ZNF548 (Zinc finger protein 548) in Homo sapiens

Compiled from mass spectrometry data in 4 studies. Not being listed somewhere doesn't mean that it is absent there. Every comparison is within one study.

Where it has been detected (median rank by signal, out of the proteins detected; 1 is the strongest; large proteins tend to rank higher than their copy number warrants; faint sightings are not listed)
- lymphoma cell lines [no. 5600 of 9100 (1 study)]

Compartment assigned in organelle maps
- nucleus [NCI-H1975 cells]

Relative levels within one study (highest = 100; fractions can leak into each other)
- P12-ICHIKAWA cells 100, MOLT-13 cells 80, MOLT-3 cells 76, COG-LL-317 cells 73, down to TANOUE cells 29

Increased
- human ALL-SIL T-cell acute lymphoblastic leukemia cells | triciribine (6 h) vs DMSO (6 h) | 1.5× (n=4)